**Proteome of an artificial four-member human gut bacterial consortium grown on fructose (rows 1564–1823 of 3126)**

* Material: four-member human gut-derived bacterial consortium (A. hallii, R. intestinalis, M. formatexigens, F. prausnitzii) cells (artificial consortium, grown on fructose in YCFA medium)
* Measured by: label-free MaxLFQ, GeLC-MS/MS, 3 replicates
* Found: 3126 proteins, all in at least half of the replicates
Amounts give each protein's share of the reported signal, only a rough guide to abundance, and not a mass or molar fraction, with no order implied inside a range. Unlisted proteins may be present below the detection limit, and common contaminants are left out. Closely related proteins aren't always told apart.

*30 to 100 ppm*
Id	Protein	Organism
CS1A02G392000.1		
CS1D02G181000.1.cds1		
CS2A02G215000.1		
CS2A02G254600.3		
CS2B02G329300.1.cds1		
CS3A02G230000.1		
CS3B02G062900.1.cds1		
CS3D02G045500.1.cds1		
CS4A02G206400.1		
CS4A02G268700.1		
CS4B02G196800.2		
CS5B02G496000.1		
CS6A02G213700.1		
CS7B02G283000.1		
CS7D02G066500.1		
CS7D02G453100.1		
EET58402.1	ribosomal protein S18	Marvinbryantia formatexigens
EET58415.1	Phosphofructokinase	Marvinbryantia formatexigens
EET58474.1	site-specific recombinase, phage integrase family	Marvinbryantia formatexigens
EET58648.1	ABC transporter, ATP-binding protein	Marvinbryantia formatexigens
EET59546.1	hypothetical protein BRYFOR_08400	Marvinbryantia formatexigens
EET59591.1	hypothetical protein BRYFOR_08449	Marvinbryantia formatexigens
EET59603.1	proline--tRNA ligase	Marvinbryantia formatexigens
EET59775.1	cysteine--tRNA ligase	Marvinbryantia formatexigens
EET59791.1	carbohydrate kinase, FGGY family protein	Marvinbryantia formatexigens
EET59930.1	transcription termination/antitermination factor NusG	Marvinbryantia formatexigens
EET60033.1	DNA-directed RNA polymerase, beta subunit	Marvinbryantia formatexigens
EET60042.1	peptide deformylase	Marvinbryantia formatexigens
EET60102.1	ribosomal protein S10	Marvinbryantia formatexigens
EET60112.1	30S ribosomal protein S17	Marvinbryantia formatexigens
EET60121.1	ribosomal protein L30	Marvinbryantia formatexigens
EET60176.1	ribosomal protein S20	Marvinbryantia formatexigens
EET60551.1	hypothetical protein BRYFOR_07368	Marvinbryantia formatexigens
EET60937.1	bacterial transferase hexapeptide repeat protein	Marvinbryantia formatexigens
EET61052.1	DAK2 domain fusion protein YloV	Marvinbryantia formatexigens
EET61125.1	hypothetical protein BRYFOR_06770	Marvinbryantia formatexigens
EET61126.1	ornithine carbamoyltransferase	Marvinbryantia formatexigens
EET61395.1	ferritin-like protein	Marvinbryantia formatexigens
EET61539.1	iojap-like protein	Marvinbryantia formatexigens
EET61623.1	isocitrate dehydrogenase, NADP-dependent	Marvinbryantia formatexigens
EET61658.1	oxidoreductase NAD-binding domain protein	Marvinbryantia formatexigens
EET61664.1	cysteine-rich domain protein	Marvinbryantia formatexigens
EET61681.1	ABC transporter, ATP-binding protein	Marvinbryantia formatexigens
EET61753.1	N-acetylglucosamine-6-phosphate deacetylase	Marvinbryantia formatexigens
EET61878.1	hypothetical protein BRYFOR_06070	Marvinbryantia formatexigens
EET61883.1	Tat pathway signal sequence domain protein	Marvinbryantia formatexigens
EET62203.1	ABC transporter, substrate-binding protein, family 5	Marvinbryantia formatexigens
EET62213.1	ABC transporter, solute-binding protein	Marvinbryantia formatexigens
EET62222.1	EDD domain protein, DegV family	Marvinbryantia formatexigens
EET62601.1	ATP synthase F1, alpha subunit	Marvinbryantia formatexigens
WP_002575858.1	helix-turn-helix transcriptional regulator	Faecalibacterium prausnitzii
WP_002575859.1	hypothetical protein	Faecalibacterium prausnitzii
WP_005921866.1	type Z 30S ribosomal protein S14	
WP_005928516.1	Sapep family Mn(2+)-dependent dipeptidase	Faecalibacterium prausnitzii
WP_005928852.1	SDR family oxidoreductase	Faecalibacterium prausnitzii
WP_005928911.1	alpha/beta hydrolase	Faecalibacterium prausnitzii
WP_005928993.1	L-serine ammonia-lyase, iron-sulfur-dependent, subunit beta	Faecalibacterium prausnitzii
WP_005929006.1	ferrous iron transport protein B	Faecalibacterium prausnitzii
WP_005929053.1	YfcE family phosphodiesterase	Faecalibacterium prausnitzii
WP_005929057.1	biotin--[acetyl-CoA-carboxylase] ligase	Faecalibacterium prausnitzii
WP_005929187.1	hypothetical protein	Faecalibacterium prausnitzii
WP_005929195.1	TrkA family potassium uptake protein	Faecalibacterium prausnitzii
WP_005929216.1	hypothetical protein	Faecalibacterium prausnitzii
WP_005929221.1	DUF4194 domain-containing protein	Faecalibacterium prausnitzii
WP_005929247.1	type III pantothenate kinase	Faecalibacterium prausnitzii
WP_005929259.1	heavy metal-binding domain-containing protein	Faecalibacterium prausnitzii
WP_005929346.1	dihydroxy-acid dehydratase	Faecalibacterium prausnitzii
WP_005929550.1	toxin-antitoxin system antitoxin component	Faecalibacterium prausnitzii
WP_005930125.1	hydroxyethylthiazole kinase	Faecalibacterium prausnitzii
WP_005930495.1	galactokinase	Faecalibacterium prausnitzii
WP_005931199.1	glutamate racemase	Faecalibacterium prausnitzii
WP_005931348.1	ABC transporter ATP-binding protein	Faecalibacterium prausnitzii
WP_005931481.1	transglycosylase domain-containing protein	Faecalibacterium prausnitzii
WP_005931522.1	hypothetical protein	Faecalibacterium prausnitzii
WP_005931740.1	Fic family protein	Faecalibacterium prausnitzii
WP_005931901.1	cyclic pyranopterin monophosphate synthase MoaC	Faecalibacterium prausnitzii
WP_005932003.1	ECF transporter S component	Faecalibacterium prausnitzii
WP_005932148.1	peptidase domain-containing ABC transporter	Faecalibacterium prausnitzii
WP_005932182.1	Cys-tRNA(Pro) deacylase	Faecalibacterium prausnitzii
WP_005932267.1	NAD-dependent protein deacylase	Faecalibacterium prausnitzii
WP_005932333.1	cell division protein ZapA	Faecalibacterium prausnitzii
WP_005932447.1	HD domain-containing protein	Faecalibacterium prausnitzii
WP_005932616.1	glycoside hydrolase family 3 protein	Faecalibacterium prausnitzii
WP_005932761.1	molybdopterin-dependent oxidoreductase	Faecalibacterium prausnitzii
WP_005932819.1	spermidine/putrescine ABC transporter substrate-binding protein	Faecalibacterium prausnitzii
WP_005932854.1	GNAT family N-acetyltransferase	Faecalibacterium prausnitzii
WP_005932916.1	preprotein translocase subunit SecA	Faecalibacterium prausnitzii
WP_005932926.1	DegV family protein	Faecalibacterium prausnitzii
WP_005932969.1	agmatinase	Faecalibacterium prausnitzii
WP_005933031.1	PTS sugar transporter subunit IIB	Faecalibacterium prausnitzii
WP_005933096.1	4Fe-4S dicluster domain-containing protein	Faecalibacterium prausnitzii
WP_005933392.1	carbohydrate kinase family protein	Faecalibacterium prausnitzii
WP_005933420.1	hypothetical protein	Faecalibacterium prausnitzii
WP_005933436.1	D-tyrosyl-tRNA(Tyr) deacylase	Faecalibacterium prausnitzii
WP_005933837.1	homoserine kinase	Faecalibacterium prausnitzii
WP_005933838.1	homoserine dehydrogenase	Faecalibacterium prausnitzii
WP_005933954.1	insulinase family protein	Faecalibacterium prausnitzii
WP_005934318.1	HPr(Ser) kinase/phosphatase	Faecalibacterium prausnitzii
WP_005934353.1	ribosome biogenesis GTPase YlqF	Faecalibacterium prausnitzii
WP_005934430.1	YhcH/YjgK/YiaL family protein	Faecalibacterium prausnitzii
WP_005934487.1	class I SAM-dependent rRNA methyltransferase	Faecalibacterium prausnitzii
WP_005934605.1	pectinesterase	Faecalibacterium prausnitzii
WP_005934623.1	ABC transporter ATP-binding protein	Faecalibacterium prausnitzii
WP_005934683.1	helix-turn-helix domain-containing protein	Faecalibacterium prausnitzii
WP_005934694.1	hypothetical protein	Faecalibacterium prausnitzii
WP_005934762.1	type I restriction-modification system subunit M	Faecalibacterium prausnitzii
WP_005934858.1	ATP-dependent Clp protease ATP-binding subunit	Faecalibacterium prausnitzii
WP_005934866.1	Holliday junction branch migration DNA helicase RuvB	Faecalibacterium prausnitzii
WP_005934882.1	CDP-diacylglycerol--glycerol-3-phosphate 3-phosphatidyltransferase	Faecalibacterium prausnitzii
WP_005934926.1	Nif3-like dinuclear metal center hexameric protein	Faecalibacterium prausnitzii
WP_005934930.1	signal recognition particle protein	Faecalibacterium prausnitzii
WP_005935125.1	hypothetical protein	Faecalibacterium prausnitzii
WP_005935147.1	RnfABCDGE type electron transport complex subunit D	Faecalibacterium prausnitzii
WP_005935151.1	electron transport complex subunit E	Faecalibacterium prausnitzii
WP_005935430.1	DUF4428 domain-containing protein	Faecalibacterium prausnitzii
WP_005935432.1	twin-arginine translocation signal domain-containing protein	Faecalibacterium prausnitzii
WP_005935536.1	phosphate acyltransferase PlsX	Faecalibacterium prausnitzii
WP_005935539.1	methylenetetrahydrofolate--tRNA-(uracil(54)-C(5))-methyltransferase (FADH(2)-oxidizing) TrmFO	Faecalibacterium prausnitzii
WP_005935543.1	type I DNA topoisomerase	Faecalibacterium prausnitzii
WP_005935590.1	DUF1292 domain-containing protein	Faecalibacterium prausnitzii
WP_005935603.1	aminotransferase class I/II-fold pyridoxal phosphate-dependent enzyme	Faecalibacterium prausnitzii
WP_005935632.1	hypothetical protein	Faecalibacterium prausnitzii
WP_005936003.1	ABC transporter ATP-binding protein	Faecalibacterium prausnitzii
WP_005936485.1	glycosyltransferase family 2 protein	Faecalibacterium prausnitzii
WP_006855176.1	carbamoyl-phosphate synthase large subunit	Roseburia intestinalis
WP_006855185.1	hypothetical protein	Roseburia intestinalis
WP_006855192.1	ABC transporter permease	Roseburia intestinalis
WP_006855357.1	3-deoxy-7-phosphoheptulonate synthase	Roseburia intestinalis
WP_006855590.1	ATP-dependent chaperone ClpB	Roseburia intestinalis
WP_006855602.1	glycosylase	Roseburia intestinalis
WP_006855607.1	carbohydrate ABC transporter substrate-binding protein	Roseburia intestinalis
WP_006855640.1	phosphoribosylglycinamide formyltransferase	Roseburia intestinalis
WP_006855759.1	imidazole glycerol phosphate synthase subunit HisH	Roseburia intestinalis
WP_006855803.1	MBL fold metallo-hydrolase	Roseburia intestinalis
WP_006855921.1	DUF1653 domain-containing protein	Roseburia intestinalis
WP_006855928.1	ABC transporter ATP-binding protein	Roseburia intestinalis
WP_006856061.1	pantetheine-phosphate adenylyltransferase	Roseburia intestinalis
WP_006856143.1	citrate/2-methylcitrate synthase	Roseburia intestinalis
WP_006856186.1	kappa-carrageenase	Roseburia intestinalis
WP_006856251.1	AIM24 family protein	Roseburia intestinalis
WP_006856260.1	cytidylate kinase-like family protein	Roseburia intestinalis
WP_006856282.1	NTP transferase domain-containing protein	Roseburia intestinalis
WP_006856320.1	ATP-dependent metallopeptidase FtsH/Yme1/Tma family protein	Roseburia intestinalis
WP_006856421.1	alpha-N-arabinofuranosidase	Roseburia intestinalis
WP_006856487.1	peptidyl-prolyl cis-trans isomerase	Roseburia intestinalis
WP_006856638.1	glycosyltransferase	Roseburia intestinalis
WP_006856687.1	ABC transporter ATP-binding protein	Roseburia intestinalis
WP_006856695.1	hypothetical protein	Roseburia intestinalis
WP_006856725.1	carbohydrate kinase family protein	Roseburia intestinalis
WP_006856752.1	hypothetical protein	Roseburia intestinalis
WP_006856781.1	TAXI family TRAP transporter solute-binding subunit	Roseburia intestinalis
WP_006856828.1	TrpB-like pyridoxal phosphate-dependent enzyme	Roseburia intestinalis
WP_006856947.1	septum formation inhibitor Maf	Roseburia intestinalis
WP_006856983.1	tRNA guanosine(34) transglycosylase Tgt	Roseburia intestinalis
WP_006857007.1	heat-inducible transcription repressor HrcA	Roseburia intestinalis
WP_006857055.1	biosynthetic-type acetolactate synthase large subunit	Roseburia intestinalis
WP_006857083.1	methyl-accepting chemotaxis protein	Roseburia intestinalis
WP_006857093.1	glycerol kinase GlpK	Roseburia intestinalis
WP_006857125.1	Na/Pi cotransporter family protein	Roseburia intestinalis
WP_006857407.1	tRNA threonylcarbamoyladenosine dehydratase	Roseburia intestinalis
WP_006857466.1	hypothetical protein	Roseburia intestinalis
WP_006857470.1	chemotaxis protein CheD	Roseburia intestinalis
WP_006857473.1	chemotaxis response regulator protein-glutamate methylesterase	Roseburia intestinalis
WP_006857489.1	flagellar hook-basal body complex protein	Roseburia intestinalis
WP_006857504.1	type I DNA topoisomerase	Roseburia intestinalis
WP_006857512.1	extracellular solute-binding protein	Roseburia intestinalis
WP_006857542.1	DUF4393 domain-containing protein	Roseburia intestinalis
WP_006857589.1	flagellar M-ring protein FliF	Roseburia intestinalis
WP_006857626.1	phosphopentomutase	Roseburia intestinalis
WP_006857650.1	polyprenyl synthetase family protein	Roseburia intestinalis
WP_006857726.1	Gfo/Idh/MocA family oxidoreductase	Roseburia intestinalis
WP_006857747.1	ParB/RepB/Spo0J family partition protein	Roseburia intestinalis
WP_006857852.1	50S ribosomal protein L30	
WP_006857924.1	tRNA 4-thiouridine(8) synthase ThiI	Roseburia intestinalis
WP_006857927.1	50S ribosomal protein L11 methyltransferase	Roseburia intestinalis
WP_006857989.1	hypothetical protein	Roseburia intestinalis
WP_006858021.1	hypothetical protein	Roseburia intestinalis
WP_006858035.1	electron transport complex subunit E	Roseburia intestinalis
WP_006858042.1	(d)CMP kinase	Roseburia intestinalis
WP_006858059.1	30S ribosome-binding factor RbfA	Roseburia intestinalis
WP_006858121.1	type I restriction-modification system subunit M	Roseburia intestinalis
WP_006858191.1	glycosyl hydrolase 43 family protein	
WP_006858260.1		Roseburia intestinalis
WP_006858274.1	glycoside hydrolase family 43 protein	Roseburia intestinalis
WP_006858322.1	hypothetical protein	Roseburia intestinalis
WP_006858349.1	pyrimidine-nucleoside phosphorylase	Roseburia intestinalis
WP_006858384.1	hypothetical protein	
WP_006858401.1	response regulator transcription factor	
WP_006858539.1	KH domain-containing protein	
WP_006858601.1	serine hydrolase	Roseburia intestinalis
WP_006858603.1	S-methyl-5-thioribose-1-phosphate isomerase	Roseburia intestinalis
WP_006858633.1	hypothetical protein	Roseburia intestinalis
WP_006858715.1	hypothetical protein	Roseburia intestinalis
WP_006858737.1	argininosuccinate lyase	Roseburia intestinalis
WP_006858911.1	RIP metalloprotease RseP	Roseburia intestinalis
WP_006858972.1	extracellular solute-binding protein	Roseburia intestinalis
WP_006858976.1	ATP-binding cassette domain-containing protein	
WP_006859153.1	methionyl-tRNA formyltransferase	Roseburia intestinalis
WP_006859176.1	peptide deformylase	Roseburia intestinalis
WP_006859343.1	alanine racemase	Roseburia intestinalis
WP_006859401.1	AIM24 family protein	Roseburia intestinalis
WP_015520098.1	diaminopimelate decarboxylase	
WP_015520465.1	ATP-binding protein	Roseburia intestinalis
WP_015520466.1	Cof-type HAD-IIB family hydrolase	Roseburia intestinalis
WP_015521583.1	FGGY-family carbohydrate kinase	Roseburia intestinalis
WP_015521587.1	galactose mutarotase	Roseburia intestinalis
WP_015522173.1	tRNA (cytidine(34)-2'-O)-methyltransferase	
WP_015559783.1	cupin domain-containing protein	Roseburia intestinalis
WP_015560000.1	nitroreductase family protein	Roseburia intestinalis
WP_015560518.1	isopropylmalate/homocitrate/citramalate synthase	
WP_015560583.1	Asp23/Gls24 family envelope stress response protein	
WP_015561195.1	HIT family protein	Roseburia intestinalis
WP_015561451.1	lactaldehyde reductase	Roseburia intestinalis
WP_021907117.1	30S ribosomal protein S15	
WP_021907261.1	3-isopropylmalate dehydrogenase	
WP_021907282.1	pyridoxal 5'-phosphate synthase lyase subunit PdxS	
WP_021907677.1	co-chaperone GroES	
WP_022112300.1	ABC transporter substrate-binding protein	Roseburia intestinalis
WP_035393196.1	16S rRNA (uracil(1498)-N(3))-methyltransferase	Faecalibacterium prausnitzii
WP_035393272.1	flagellar protein FliT	Faecalibacterium prausnitzii
WP_035393721.1	DNA cytosine methyltransferase	Faecalibacterium prausnitzii
WP_035393907.1	ATP-binding cassette domain-containing protein	Faecalibacterium prausnitzii
WP_035394001.1	dUTP diphosphatase	Faecalibacterium prausnitzii
WP_035394063.1	peptide chain release factor 1	Faecalibacterium prausnitzii
WP_035394343.1	23S rRNA (uracil(1939)-C(5))-methyltransferase RlmD	Faecalibacterium prausnitzii
WP_035394439.1	TlyA family RNA methyltransferase	Faecalibacterium prausnitzii
WP_035394508.1	TIGR03905 family TSCPD domain-containing protein	Faecalibacterium prausnitzii
WP_044998497.1	bifunctional 5,10-methylenetetrahydrofolate dehydrogenase/5,10-methenyltetrahydrofolate cyclohydrolase	Roseburia intestinalis
WP_044998904.1	ROK family protein	Roseburia intestinalis
WP_044999409.1	3-dehydroquinate synthase	Roseburia intestinalis
WP_044999422.1	N-acetyl-gamma-glutamyl-phosphate reductase	Roseburia intestinalis
WP_044999432.1	elongation factor 4	Roseburia intestinalis
WP_050762771.1	hypothetical protein	Faecalibacterium prausnitzii
WP_055193790.1	ATP-dependent metallopeptidase FtsH/Yme1/Tma family protein	Roseburia intestinalis
WP_055299508.1	CdaR family transcriptional regulator	Anaerobutyricum hallii
WP_082210781.1	cell division ATP-binding protein FtsE	Faecalibacterium prausnitzii
WP_082210810.1	trigger factor	Faecalibacterium prausnitzii
WP_085980127.1	methionyl-tRNA formyltransferase	
WP_096238871.1	phosphoenolpyruvate carboxykinase (ATP)	
WP_096238994.1	ornithine carbamoyltransferase	
WP_096239006.1	Asp-tRNA(Asn)/Glu-tRNA(Gln) amidotransferase subunit GatB	Anaerobutyricum hallii
WP_096240864.1	hydratase	Anaerobutyricum hallii
WP_096240912.1	threonine synthase	Anaerobutyricum hallii
WP_096241215.1	transketolase family protein	Anaerobutyricum hallii
WP_096241216.1	transketolase	Anaerobutyricum hallii
WP_096241308.1	isoleucine--tRNA ligase	Anaerobutyricum hallii
WP_099357220.1	S1 RNA-binding domain-containing protein	Faecalibacterium prausnitzii
WP_099357222.1	MazG family protein	Faecalibacterium prausnitzii
WP_099357233.1	aldo/keto reductase	Faecalibacterium prausnitzii
WP_099357268.1	hypothetical protein	Faecalibacterium prausnitzii
WP_099357299.1	excinuclease ABC subunit UvrA	Faecalibacterium prausnitzii
WP_099357346.1	GntR family transcriptional regulator	Faecalibacterium prausnitzii
WP_118412774.1	YihA family ribosome biogenesis GTP-binding protein	Roseburia intestinalis
WP_118590119.1	phenylalanine--tRNA ligase subunit beta	Roseburia intestinalis
WP_118591962.1	beta-glucosidase	Roseburia intestinalis
WP_134523043.1	glycosyltransferase	Roseburia intestinalis
WP_134523059.1	valine--tRNA ligase	Roseburia intestinalis
WP_134523236.1	peptide chain release factor 3	Roseburia intestinalis
WP_134523399.1	M42 family metallopeptidase	Roseburia intestinalis
WP_134523446.1	choloylglycine hydrolase family protein	Roseburia intestinalis